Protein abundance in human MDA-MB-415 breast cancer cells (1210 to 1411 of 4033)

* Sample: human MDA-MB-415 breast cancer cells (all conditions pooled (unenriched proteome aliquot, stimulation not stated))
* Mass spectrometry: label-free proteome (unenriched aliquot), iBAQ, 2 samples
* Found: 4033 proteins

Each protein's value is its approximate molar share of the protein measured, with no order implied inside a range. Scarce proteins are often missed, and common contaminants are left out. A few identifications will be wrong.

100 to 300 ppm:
* ABCD3
* ACO1
* ACSF2
* ALAD
* ALDH3A2
* ARFIP1
* ARHGDIB
* BCL2L13
* CAD
* CD14
* CDK5
* CHORDC1
* CPOX
* CRAT
* CRK
* CYB5R2
* DDAH2
* DNAJA2
* DNM1L
* DYNC1I2
* EIF4G2
* ELMOD2
* EML2
* ERAP1
* ERLIN2
* GALNT3
* GATD3
* GDI1
* GGCT
* GGH
* GRK2
* IDE
* ITGA2
* JUP
* KIF5B
* KYAT3
* LXN
* MANF
* MAP2K1
* MCM5
* MRPL4
* MSMO1
* NAA15
* NDUFA8
* NDUFB4
* NIPSNAP2
* NMT1
* PARP1
* PIN4
* PSMD1
* PSMD4
* PSMF1
* PURB
* RAB8A
* RANBP9
* RDH11
* SARNP
* SRP54
* TIMM50
* TM9SF2
* TMCO1
* TSNAX
* TTLL12
* UFD1
* VAPA
* VAPB

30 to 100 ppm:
* AASDHPPT
* ABCF2
* ADI1
* ADISSP
* ADPGK
* ALOX15B
* ASAH1
* ATG12
* ATP6V1F
* ATP6V1H
* BCAS2
* BUD31
* CCS
* CD9
* CDK2
* CISD2
* CLPP
* CREG1
* CROT
* CTSB
* CYFIP1
* DCTN1
* DDRGK1
* DDX6
* DHTKD1
* DNAJB1
* DNAJC10
* DNAJC9
* ECI2
* EFHD1
* EIF2B1
* EIF2S2
* EIF4B
* EMD
* ENOPH1
* ENSA
* EPB41L2
* EPS8L2
* FAF2
* FAM120A
* FAM3C
* FAM98B
* FKBP5
* GCA
* GCLC
* GLA
* GMFB
* GTF2I
* HNRNPR
* HSDL2
* IER3IP1
* ILK
* IST1
* KPNA3
* LCMT1
* LSM5
* MBOAT7
* MCM2
* MEAK7
* MRPL38
* MRPS7
* MYCBP
* MYH14
* MZT2A/MZT2B
* NAA10
* NCLN
* NFKB2
* NIBAN2
* NOSIP
* NRBP1
* NRDC
* NT5C2
* NT5DC1
* NTMT1
* OCIAD1
* PABPC4
* PCNP
* PICALM
* PMVK
* POFUT1
* POLR1C
* PSMG1
* PTP4A2/PTP4A1
* PTPA
* RAB13
* RAB31
* RAB43
* RABIF
* RBBP4
* RBM25
* RCN2
* RECQL
* RO60
* RPA2
* RRM2
* RSU1
* SDF4
* SDHAF2
* SDHB
* SEC61B
* SEC63
* SEPTIN9
* SERBP1
* SF3B6
* SGTA
* SHTN1
* SNAP29
* SNRNP200
* SNX2
* SNX9
* SORD
* SPRYD4
* SREK1
* SRP68
* STT3B
* SUSD2
* TACO1
* TACSTD2
* TAP2
* TCERG1
* TIMM44
* TMEM214
* TMX1
* TOLLIP
* TOMM34
* TP53RK
* TRADD
* TSFM
* UBAP2L
* UBE2G1
* UFL1
* USO1
* VKORC1L1
* VPS4A
* VPS4B
* XRN2